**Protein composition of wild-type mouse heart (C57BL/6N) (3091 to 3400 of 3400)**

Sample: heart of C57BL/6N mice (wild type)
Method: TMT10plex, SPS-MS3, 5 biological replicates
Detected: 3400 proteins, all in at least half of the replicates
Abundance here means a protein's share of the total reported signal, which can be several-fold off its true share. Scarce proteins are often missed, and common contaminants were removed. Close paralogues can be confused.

3091. High mobility group nucleosome-binding domain-containing protein 3 (Hmgn3) | 3.5 ppm
3092. Ubiquitin carboxyl-terminal hydrolase MINDY-2 (Mindy2) | 3.5 ppm
3093. Peptidyl-prolyl cis-trans isomerase FKBP9 (Fkbp9) | 3.5 ppm
3094. MLX-interacting protein (Mlxip) | 3.5 ppm
3095. Neugrin (Ngrn) | 3.5 ppm
3096. Protein farnesyltransferase/geranylgeranyltransferase type-1 subunit alpha (Fnta) | 3.5 ppm
3097. Actin filament-associated protein 1-like 1 (Afap1l1) | 3.5 ppm
3098. Phosphorylase b kinase gamma catalytic chain, liver/testis isoform (Phkg2) | 3.5 ppm
3099. Protein fem-1 homolog A-A (Fem1aa/Fem1al) | 3.5 ppm
3100. DNA polymerase subunit gamma-2 (Polg2) | 3.5 ppm
3101. Protein phosphatase 1 regulatory subunit 14B (Ppp1r14b) | 3.5 ppm
3102. Eukaryotic translation initiation factor 4E type 2 (Eif4e2) | 3.4 ppm
3103. Neural cell adhesion molecule L1 (L1cam) | 3.4 ppm
3104. Glucosamine-6-phosphate deaminase 2 (Gnpda2) | 3.4 ppm
3105. Disks large-associated protein 5 (Dlgap5) | 3.4 ppm
3106. Dipeptidyl peptidase 8 (Dpp8) | 3.4 ppm
3107. Mitochondrial import inner membrane translocase subunit Tim22 (Timm22) | 3.4 ppm
3108. Phosphorylase b kinase regulatory subunit beta (Phkb) | 3.4 ppm
3109. Vesicle transport through interaction with t-SNAREs homolog 1B (Vti1b) | 3.4 ppm
3110. E3 ubiquitin-protein ligase TRIM7 (Trim7) | 3.4 ppm
3111. DNA-directed RNA polymerase, mitochondrial (Polrmt) | 3.4 ppm
3112. SWI/SNF-related matrix-associated actin-dependent regulator of chromatin subfamily A containing DEAD/H box 1 (Smarcad1) | 3.3 ppm
3113. Ankyrin repeat domain-containing protein 40 (Ankrd40) | 3.3 ppm
3114. HEAT repeat-containing protein 5B (Heatr5b) | 3.3 ppm
3115. NEDD8-activating enzyme E1 catalytic subunit (Uba3) | 3.3 ppm
3116. Coiled-coil domain-containing protein 85B (Ccdc85b) | 3.3 ppm
3117. Ecotropic viral integration site 5 like (Evi5l) | 3.3 ppm
3118. Proteasome maturation protein (Pomp) | 3.3 ppm
3119. Retinal dehydrogenase 2 (Aldh1a2) | 3.3 ppm
3120. Calcium uptake protein 1, mitochondrial (Micu1) | 3.2 ppm
3121. BET1-like protein (Bet1l) | 3.2 ppm
3122. Conserved oligomeric Golgi complex subunit 6 (Cog6) | 3.2 ppm
3123. UBX domain-containing protein 2B (Ubxn2b) | 3.2 ppm
3124. Octanoyl-[acyl-carrier-protein]:protein N-octanoyltransferase LIPT2, mitochondrial (Lipt2) | 3.2 ppm
3125. Zinc finger protein 771 (Znf771) | 3.2 ppm
3126. Prolyl 3-hydroxylase 1 (P3h1) | 3.2 ppm
3127. Activating signal cointegrator 1 complex subunit 1 (Ascc1) | 3.2 ppm
3128. Wilms tumor protein 1-interacting protein (Wtip) | 3.2 ppm
3129. Transmembrane protein 87A (Tmem87a) | 3.2 ppm
3130. Ig kappa chain V-II region 26-10 (Igkv1-110) | 3.2 ppm
3131. Zinc finger protein castor homolog 1 (Casz1) | 3.2 ppm
3132. Dehydrogenase/reductase SDR family member 13 (Dhrs13) | 3.2 ppm
3133. Protocadherin 7 (Pcdh7) | 3.2 ppm
3134. Secreted phosphoprotein 24 (Spp2) | 3.1 ppm
3135. Bridge-like lipid transfer protein family member 3A (Bltp3a) | 3.1 ppm
3136. COP9 signalosome complex subunit 7b (Cops7b) | 3.1 ppm
3137. Calcium/calmodulin-dependent protein kinase type II subunit alpha (Camk2a) | 3.1 ppm
3138. Cyclin-dependent kinase 18 (Cdk18) | 3.1 ppm
3139. RING finger protein 207 (Rnf207) | 3.1 ppm
3140. FHF complex subunit HOOK-interacting protein 1B (Fhip1b) | 3.1 ppm
3141. Protein deacetylase HDAC6 (Hdac6) | 3.1 ppm
3142. Protein THEM6 (Them6) | 3.1 ppm
3143. Elongator complex protein 5 (Elp5) | 3.1 ppm
3144. Anaphase-promoting complex subunit 1 (Anapc1) | 3.1 ppm
3145. Family with sequence similarity 98, member C (Fam98c) | 3 ppm
3146. Connector enhancer of kinase suppressor of ras 3 (Cnksr3) | 3 ppm
3147. cGMP-inhibited 3',5'-cyclic phosphodiesterase 3A (Pde3a) | 3 ppm
3148. R3H domain-containing protein 2 (R3hdm2) | 3 ppm
3149. Intraflagellar transport protein 20 homolog (Ift20) | 3 ppm
3150. NF-kappa-B inhibitor beta (Nfkbib) | 3 ppm
3151. Gem-associated protein 6 (Gemin6) | 3 ppm
3152. Superkiller complex protein 3 (Skic3) | 3 ppm
3153. Multiple inositol polyphosphate phosphatase 1 (Minpp1) | 3 ppm
3154. Lymphocyte antigen 75 (Ly75) | 3 ppm
3155. E3 ubiquitin-protein ligase RNF166 (Rnf166) | 3 ppm
3156. NHS-like protein 1 (Nhsl1) | 3 ppm
3157. H(+)/Cl(-) exchange transporter 7 (Clcn7) | 3 ppm
3158. Next to BRCA1 gene 1 protein (Nbr1) | 3 ppm
3159. TGF-beta-activated kinase 1 and MAP3K7-binding protein 3 (Tab3) | 2.9 ppm
3160. NADH dehydrogenase (ubiquinone) complex I, assembly factor 6 (Ndufaf6) | 2.9 ppm
3161. Acyl-CoA-binding domain-containing protein 7 (Acbd7) | 2.9 ppm
3162. Peroxisome biogenesis factor 10 (Pex10) | 2.9 ppm
3163. Centrosomal protein of 41 kDa (Cep41) | 2.9 ppm
3164. Transcription factor TFIIIB component B'' homolog (Bdp1) | 2.9 ppm
3165. Pleckstrin homology domain-containing family H member 2 (Plekhh2) | 2.9 ppm
3166. Transmembrane protein 201 (Tmem201) | 2.9 ppm
3167. N-alpha-acetyltransferase 35, NatC auxiliary subunit (Naa35) | 2.9 ppm
3168. Arylsulfatase A (Arsa) | 2.8 ppm
3169. Popeye domain-containing protein 2 (Popdc2) | 2.8 ppm
3170. N-alpha-acetyltransferase 25, NatB auxiliary subunit (Naa25) | 2.8 ppm
3171. Small vasohibin-binding protein (Svbp) | 2.8 ppm
3172. A-kinase anchor protein 5 (Akap5) | 2.8 ppm
3173. 1-phosphatidylinositol 4,5-bisphosphate phosphodiesterase beta-1 (Plcb1) | 2.8 ppm
3174. Protein kinase C epsilon type (Prkce) | 2.8 ppm
3175. Junctional adhesion molecule A (F11r) | 2.8 ppm
3176. Prostaglandin G/H synthase 1 (Ptgs1) | 2.8 ppm
3177. Hepatocyte growth factor-like protein (Mst1) | 2.8 ppm
3178. Membrane progesterone receptor epsilon (Paqr9) | 2.7 ppm
3179. U6 snRNA-associated Sm-like protein LSm1 (Lsm1) | 2.7 ppm
3180. Centrosomal protein of 128 kDa (Cep128) | 2.7 ppm
3181. Phospholipase A and acyltransferase 3 (Plaat3) | 2.7 ppm
3182. Guanine nucleotide-binding protein subunit alpha-11 (Gna11) | 2.7 ppm
3183. WD repeat domain phosphoinositide-interacting protein 2 (Wipi2) | 2.7 ppm
3184. D site-binding protein (Dbp) | 2.7 ppm
3185. Pre-mRNA-processing factor 40 homolog B (Prpf40b) | 2.7 ppm
3186. Protein angel homolog 2 (Angel2) | 2.7 ppm
3187. Slit homolog 3 protein (Slit3) | 2.6 ppm
3188. PHD finger protein 11 (Phf11) | 2.6 ppm
3189. TNF receptor-associated factor 2 (Traf2) | 2.6 ppm
3190. Sacsin (Sacs) | 2.6 ppm
3191. CCR4-NOT transcription complex subunit 10 (Cnot10) | 2.6 ppm
3192. Peroxisomal membrane protein PEX16 (Pex16) | 2.6 ppm
3193. Cyclin-dependent kinase 4 (Cdk4) | 2.6 ppm
3194. GATOR2 complex protein MIOS (Mios) | 2.6 ppm
3195. RNA-binding motif, single-stranded-interacting protein 2 (Rbms2) | 2.5 ppm
3196. Dedicator of cytokinesis protein 6 (Dock6) | 2.5 ppm
3197. Stonin-1 (Ston1) | 2.5 ppm
3198. Oxysterol-binding protein 2 (Osbp2) | 2.5 ppm
3199. Serine/threonine-protein kinase SIK2 (Sik2) | 2.5 ppm
3200. BTB/POZ domain-containing adapter for CUL3-mediated RhoA degradation protein 3 (Kctd10) | 2.5 ppm
3201. RAB7A-interacting MON1-CCZ1 complex subunit 1 (Rimoc1) | 2.5 ppm
3202. RIKEN cDNA 2310009B15 gene (2310009B15Rik) | 2.5 ppm
3203. FYVE, RhoGEF and PH domain-containing protein 4 (Fgd4) | 2.5 ppm
3204. Ig kappa chain V-III region PC 2880/PC 1229 (Igkv3-2) | 2.5 ppm
3205. Small ribosomal subunit protein uS2m (Mrps2) | 2.4 ppm
3206. Integrin alpha-3 (Itga3) | 2.4 ppm
3207. Sorting nexin-21 (Snx21) | 2.4 ppm
3208. Signal-induced proliferation-associated 1-like protein 2 (Sipa1l2) | 2.4 ppm
3209. Nicotinamide riboside kinase 1 (Nmrk1) | 2.4 ppm
3210. Rho GTPase-activating protein 7 (Dlc1) | 2.4 ppm
3211. Unconventional myosin-Vb (Myo5b) | 2.4 ppm
3212. Mitochondrial dynamics protein MID51 (Mief1) | 2.4 ppm
3213. Rho GTPase-activating protein 29 (Arhgap29) | 2.4 ppm
3214. Catechol O-methyltransferase domain-containing protein 1 (Comtd1) | 2.4 ppm
3215. Mitochondrial inner membrane protein OXA1L (Oxa1l) | 2.4 ppm
3216. Serine/threonine-protein kinase MRCK alpha (Cdc42bpa) | 2.4 ppm
3217. Kinase D-interacting substrate of 220 kDa (Kidins220) | 2.3 ppm
3218. CUE domain-containing protein 1 (Cuedc1) | 2.3 ppm
3219. Pre-mRNA-splicing factor 38A (Prpf38a) | 2.3 ppm
3220. Protein Smaug homolog 2 (Samd4b) | 2.3 ppm
3221. N-lysine methyltransferase SMYD2 (Smyd2) | 2.3 ppm
3222. Katanin p60 ATPase-containing subunit A-like 1 (Katnal1) | 2.3 ppm
3223. Dynein axonemal assembly factor 5 (Dnaaf5) | 2.3 ppm
3224. Transmembrane 9 superfamily member 2 (Tm9sf2) | 2.3 ppm
3225. Type II inositol 3,4-bisphosphate 4-phosphatase (Inpp4b) | 2.2 ppm
3226. Predicted gene, 55359 (Gm55359) | 2.2 ppm
3227. Vam6/Vps39-like protein (Vps39) | 2.2 ppm
3228. Insulin-like growth factor 2 mRNA-binding protein 2 (Igf2bp2) | 2.2 ppm
3229. Serine/threonine-protein kinase D3 (Prkd3) | 2.2 ppm
3230. F-box only protein 4 (Fbxo4) | 2.2 ppm
3231. Rab proteins geranylgeranyltransferase component A 1 (Chm/Chml) | 2.2 ppm
3232. Trafficking protein particle complex subunit 5 (Trappc5) | 2.2 ppm
3233. Dihydroxyacetone phosphate acyltransferase (Gnpat) | 2.2 ppm
3234. Target of rapamycin complex subunit LST8 (Mlst8) | 2.2 ppm
3235. CAP-Gly domain-containing linker protein 4 (Clip4/Arpc5l) | 2.2 ppm
3236. Tyrosine-protein phosphatase non-receptor type 14 (Ptpn14) | 2.2 ppm
3237. Partitioning defective 3 homolog B (Pard3b) | 2.2 ppm
3238. Targeting protein for Xklp2 (Tpx2) | 2.2 ppm
3239. A0A0G2JEA5 | 2.1 ppm
3240. Glypican-4 (Gpc4) | 2.1 ppm
3241. Neogenin (Neo1) | 2.1 ppm
3242. Dual specificity phosphatase 28 (Dusp28) | 2.1 ppm
3243. Immunoglobulin kappa variable 1-135 (Igkv1-135) | 2.1 ppm
3244. Integrator complex subunit 1 (Ints1) | 2.1 ppm
3245. Trafficking protein particle complex subunit 9 (Trappc9) | 2.1 ppm
3246. Ubiquitin-conjugating enzyme E2 G2 (Ube2g2) | 2.1 ppm
3247. POU domain, class 2, transcription factor 1 (Pou2f1) | 2.1 ppm
3248. Mitogen-activated protein kinase kinase kinase 4 (Map3k4) | 2.1 ppm
3249. Thioredoxin-interacting protein (Txnip) | 2.1 ppm
3250. C-reactive protein (Crp) | 2.1 ppm
3251. Retinoid-binding protein 7 (Rbp7) | 2 ppm
3252. PAXIP1-associated glutamate-rich protein 1A (Pagr1a) | 2 ppm
3253. Choline transporter-like protein 2 (Slc44a2) | 2 ppm
3254. MAGUK p55 subfamily member 2 (Mpp2) | 2 ppm
3255. GTP-binding protein 10 (Gtpbp10) | 2 ppm
3256. WD repeat domain 36 (Wdr36) | 2 ppm
3257. UBX domain-containing protein 2A (Ubxn2a) | 2 ppm
3258. EKC/KEOPS complex subunit GON7 (Gon7) | 2 ppm
3259. cDNA sequence BC034090 (BC034090) | 2 ppm
3260. Homocysteine-responsive endoplasmic reticulum-resident ubiquitin-like domain member 1 protein (Herpud1) | 2 ppm
3261. Zinc finger protein 691 (Znf691) | 2 ppm
3262. Actin filament-associated protein 1 (Afap1) | 2 ppm
3263. Cytohesin-2 (Cyth2) | 2 ppm
3264. Secretogranin-1 (Chgb) | 1.9 ppm
3265. DNA polymerase subunit gamma-1 (Polg) | 1.9 ppm
3266. Chaperone Ric-8A (Ric8a) | 1.9 ppm
3267. E3 ubiquitin-protein ligase ZNRF2 (Znrf2) | 1.9 ppm
3268. Rho guanine nucleotide exchange factor 40 (Arhgef40) | 1.9 ppm
3269. Cytosolic carboxypeptidase 1 (Agtpbp1) | 1.9 ppm
3270. Protein YIPF6 (Yipf6) | 1.9 ppm
3271. Protein rogdi homolog (Rogdi) | 1.9 ppm
3272. Alpha-internexin (Ina) | 1.9 ppm
3273. Mapk-regulated corepressor-interacting protein 1 (Mcrip1) | 1.9 ppm
3274. Ig kappa chain V-III region PC 3741/TEPC 111 (P01660) | 1.9 ppm
3275. Syntaxin-18 (Stx18) | 1.8 ppm
3276. GDP-fucose protein O-fucosyltransferase 2 (Pofut2) | 1.8 ppm, seen in 4 of 5
3277. DDRGK domain-containing protein 1 (Ddrgk1) | 1.8 ppm
3278. tRNA pseudouridine synthase-like 1 (Pusl1) | 1.8 ppm
3279. Integral membrane protein 2B (Itm2b) | 1.8 ppm
3280. Alpha- and gamma-adaptin-binding protein p34 (Aagab) | 1.8 ppm
3281. Centrosomal protein of 83 kDa (Cep83) | 1.8 ppm
3282. Triacylglycerol hydrolase DDHD2 (Ddhd2) | 1.8 ppm
3283. C-type mannose receptor 2 (Mrc2) | 1.8 ppm
3284. E3 ubiquitin-protein ligase XIAP (Xiap) | 1.8 ppm
3285. Unconventional myosin-X (Myo10) | 1.8 ppm
3286. Tripartite motif-containing protein 16 (Trim16) | 1.8 ppm
3287. EPM2A-interacting protein 1 (Epm2aip1) | 1.8 ppm
3288. SUN domain-containing protein 1 (Sun1) | 1.8 ppm
3289. ATP synthase mitochondrial F1 complex assembly factor 2 (Atpaf2) | 1.7 ppm
3290. Krueppel-like factor 2 (Klf2) | 1.7 ppm
3291. Serine/threonine-protein kinase ULK3 (Ulk3) | 1.7 ppm
3292. Migration and invasion enhancer 1 (Mien1) | 1.7 ppm
3293. Collagen alpha-1(III) chain (Col3a1) | 1.7 ppm
3294. Centromere protein P (Cenpp) | 1.7 ppm
3295. Serine/threonine-protein phosphatase 4 regulatory subunit 3B (Ppp4r3b) | 1.7 ppm
3296. Inactive hydroxysteroid dehydrogenase-like protein 1 (Hsdl1) | 1.7 ppm
3297. Small ribosomal subunit protein bS18m (Mrps18c) | 1.7 ppm
3298. ADAMTS-like 3 (Adamtsl3) | 1.6 ppm
3299. Mitochondrial carrier homolog 1 (Mtch1) | 1.6 ppm
3300. Histone deacetylase 4 (Hdac4) | 1.6 ppm
3301. Zinc finger protein 768 (Znf768) | 1.6 ppm
3302. EKC/KEOPS complex subunit Lage3 (Lage3) | 1.6 ppm
3303. Large ribosomal subunit protein mL52 (Mrpl52) | 1.6 ppm
3304. Histone acetyltransferase type B catalytic subunit (Hat1) | 1.6 ppm
3305. AN1-type zinc finger protein 2B (Zfand2b) | 1.6 ppm
3306. Calmodulin regulator protein PCP4 (Pcp4) | 1.6 ppm
3307. Beta-catenin-interacting protein 1 (Ctnnbip1) | 1.6 ppm
3308. Insulin-like growth factor-binding protein complex acid labile subunit (Igfals) | 1.6 ppm
3309. DNA primase small subunit (Prim1) | 1.5 ppm
3310. Probable E3 ubiquitin-protein ligase DTX3 (Dtx3) | 1.5 ppm
3311. Tyrosine-protein phosphatase non-receptor type 21 (Ptpn21) | 1.5 ppm
3312. IQ motif and SEC7 domain-containing protein 2 (Iqsec2) | 1.5 ppm
3313. Phosphatidate cytidylyltransferase 2 (Cds2) | 1.5 ppm
3314. TOG array regulator of axonemal microtubules protein 1 (Togaram1) | 1.5 ppm
3315. Glucose 1,6-bisphosphate synthase (Pgm2l1) | 1.4 ppm
3316. Adenomatous polyposis coli protein (Apc) | 1.4 ppm
3317. 1-acyl-sn-glycerol-3-phosphate acyltransferase gamma (Agpat3) | 1.4 ppm
3318. Caspase recruitment domain-containing protein 19 (Card19) | 1.4 ppm
3319. Solute carrier family 25 member 35 (Slc25a35) | 1.4 ppm
3320. Centrosomal protein of 68 kDa (Cep68) | 1.4 ppm
3321. ADP-ribosylation factor-like protein 6 (Arl6) | 1.4 ppm
3322. Protein HIRA (Hira) | 1.4 ppm
3323. Oxysterol-binding protein-related protein 3 (Osbpl3) | 1.4 ppm
3324. Neurobeachin like 1 (Nbeal1) | 1.4 ppm
3325. Pancreatic progenitor cell differentiation and proliferation factor (Ppdpf) | 1.4 ppm
3326. LysM and putative peptidoglycan-binding domain-containing protein 1 (Lysmd1) | 1.4 ppm
3327. LIX1-like protein (Lix1l) | 1.4 ppm
3328. PC-esterase domain-containing protein 1B (Pced1b/Pced1a) | 1.3 ppm
3329. Mitochondrial inner membrane protease subunit 1 (Immp1l) | 1.3 ppm
3330. D-aspartate oxidase (Ddo) | 1.3 ppm
3331. Ankyrin repeat domain-containing protein 54 (Ankrd54) | 1.3 ppm
3332. PDZ domain-containing protein 2 (Pdzd2) | 1.3 ppm
3333. E3 ubiquitin-protein ligase KCMF1 (Kcmf1) | 1.3 ppm
3334. Collagen, type IV, alpha 6 (Col4a6) | 1.3 ppm
3335. Neurochondrin (Ncdn) | 1.2 ppm
3336. Zinc finger BED domain-containing protein 3 (Zbed3) | 1.2 ppm
3337. Ubiquitin carboxyl-terminal hydrolase 24 (Usp24) | 1.2 ppm
3338. Diphthine methyl ester synthase (Dph5) | 1.2 ppm
3339. Ufm1-specific protease 2 (Ufsp2) | 1.2 ppm
3340. Nucleoside diphosphate kinase 6 (Nme6) | 1.2 ppm
3341. Vacuolar protein sorting-associated protein 51 homolog (Vps51) | 1.2 ppm
3342. Vacuolar protein sorting-associated protein 52 homolog (Vps52) | 1.2 ppm
3343. Eukaryotic translation initiation factor 1b (Eif1b) | 1.1 ppm
3344. Kelch-like protein 8 (Klhl8) | 1.1 ppm
3345. Nuclear receptor-binding protein 2 (Nrbp2) | 1.1 ppm
3346. Protein phosphatase 1 regulatory subunit 1B (Ppp1r1b) | 1.1 ppm
3347. Ankyrin repeat and SOCS box protein 10 (Asb10) | 1.1 ppm
3348. GTP-binding protein 8 (Gtpbp8) | 1.1 ppm
3349. Angiomotin (Amot) | 1.1 ppm
3350. CMRF35-like molecule 1 (Cd300lf) | 1.1 ppm
3351. Transcription factor SOX-17 (Sox17) | 1.1 ppm
3352. 2-hydroxyacyl-CoA lyase 2 (Ilvbl) | 1 ppm
3353. RING finger protein 141 (Rnf141) | 1 ppm
3354. Transcription termination factor 4, mitochondrial (Mterf4) | 1 ppm
3355. Basic helix-loop-helix ARNT-like protein 1 (Bmal1) | 1 ppm
3356. AN1-type zinc finger protein 5 (Zfand5) | 0.99 ppm
3357. Mediator of RNA polymerase II transcription subunit 19 (Med19) | 0.99 ppm
3358. Collectin-11 (Colec11) | 0.98 ppm
3359. Uncharacterized protein C1orf122 homolog (1110065P20Rik) | 0.97 ppm
3360. NEDD8-conjugating enzyme UBE2F (Ube2f/Ube2fb) | 0.97 ppm
3361. TANK-binding kinase 1-binding protein 1 (Tbkbp1) | 0.97 ppm
3362. NKAP domain containing 1 (Nkapd1) | 0.95 ppm
3363. PIN2/TERF1-interacting telomerase inhibitor 1 (Pinx1) | 0.95 ppm
3364. Phosphorylase b kinase regulatory subunit alpha, skeletal muscle isoform (Phka1) | 0.92 ppm
3365. ATP-binding cassette sub-family D member 1 (Abcd1) | 0.88 ppm
3366. Receptor-type tyrosine-protein phosphatase beta (Ptprb) | 0.87 ppm
3367. Divergent protein kinase domain 2A (Dipk2a) | 0.86 ppm
3368. Protein bicaudal C homolog 1 (Bicc1) | 0.86 ppm
3369. tRNA-dihydrouridine(20) synthase [NAD(P)+]-like (Dus2) | 0.86 ppm
3370. Arf-GAP with GTPase, ANK repeat and PH domain-containing protein 1 (Agap1) | 0.85 ppm
3371. Treslin (Ticrr) | 0.84 ppm
3372. Sodium/hydrogen exchanger 6 (Slc9a6) | 0.81 ppm
3373. Protein FAM13A (Fam13a) | 0.8 ppm
3374. Protein O-glucosyltransferase 2 (Poglut2) | 0.79 ppm
3375. Dimethylaniline monooxygenase [N-oxide-forming] 2 (Fmo2) | 0.79 ppm
3376. Serine/threonine-protein kinase TAO2 (Taok2) | 0.77 ppm
3377. RIKEN cDNA 9930111J21 gene 2 (9930111J21Rik2) | 0.76 ppm
3378. Cilia- and flagella-associated protein 298 (Cfap298) | 0.76 ppm
3379. Retinaldehyde dehydrogenase 3 (Aldh1a3) | 0.75 ppm
3380. Cysteine protease ATG4B (Atg4b) | 0.75 ppm
3381. Cell division cycle protein 16 homolog (Cdc16) | 0.73 ppm
3382. Autophagy-related protein 101 (Atg101) | 0.72 ppm
3383. Diphthine methyltransferase (Dph7) | 0.66 ppm
3384. Protein bicaudal D homolog 1 (Bicd1) | 0.64 ppm
3385. E3 ubiquitin-protein ligase RNF168 (Rnf168) | 0.63 ppm
3386. Protein FAM110B (Fam110b) | 0.59 ppm
3387. Hemicentin-2 (Hmcn2) | 0.59 ppm
3388. Sphingosine kinase 2 (Sphk2) | 0.56 ppm
3389. KAT8 regulatory NSL complex subunit 1 (Kansl1) | 0.51 ppm
3390. Mpv17-like protein 2 (Mpv17l2) | 0.51 ppm
3391. VCP nuclear cofactor family member 1 (Vcf1) | 0.48 ppm
3392. N-acetylglucosamine-1-phosphotransferase subunit gamma (Gnptg) | 0.47 ppm
3393. Centrosomal protein of 295 kDa (Cep295) | 0.45 ppm
3394. Collagen alpha-1(XVI) chain (Col16a1) | 0.35 ppm
3395. E3 ubiquitin-protein ligase TRIM35 (Trim35) | 0.35 ppm
3396. WD repeat-containing protein 47 (Wdr47) | 0.3 ppm
3397. Transportin-2 (Tnpo2) | 0.27 ppm, seen in 4 of 5
3398. tRNA-splicing endonuclease subunit Sen15 (Tsen15) | 0.17 ppm, seen in 4 of 5
3399. Endosome-associated-trafficking regulator 1 (Entr1) | 0.15 ppm
3400. Neuralized-like protein 4 (Neurl4) | 0.095 ppm, seen in 4 of 5